HELQ, Helicase POLQ-like, Homo sapiens

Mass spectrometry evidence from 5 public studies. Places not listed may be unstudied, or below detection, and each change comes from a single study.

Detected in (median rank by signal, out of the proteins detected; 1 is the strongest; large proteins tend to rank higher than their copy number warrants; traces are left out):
SW480 cells  rank 4100 of 6900 (1 study)
Ramos cells  rank 4700 of 6800 (1 study)

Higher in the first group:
day 1 vs day 0 of neuronal differentiation [H9 human embryonic stem cells differentiating into induced neurons by NGN2 induction]: 1.5× (n=2)
day 2 vs day 0 of neuronal differentiation [H9 human embryonic stem cells differentiating into induced neurons by NGN2 induction]: 1.6× (n=2)
day 4 vs day 0 of neuronal differentiation [H9 human embryonic stem cells differentiating into induced neurons by NGN2 induction]: 1.3× (n=2)
day 6 vs day 0 of neuronal differentiation [H9 human embryonic stem cells differentiating into induced neurons by NGN2 induction]: 1.4× (n=2); this study has 3 more such comparisons

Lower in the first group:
MLN4924 vs DMSO in complete medium [human HEK293T cells]: 2.2× (n=4)
MG132 vs DMSO in cysteine-free medium [human HEK293T cells]: 1.7× (n=4)

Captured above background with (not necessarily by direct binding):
nucleosome pull-down vs empty beads [streptavidin-bead pull-downs from human HEK293T cell lysate]: quantified only in nucleosome (n=3)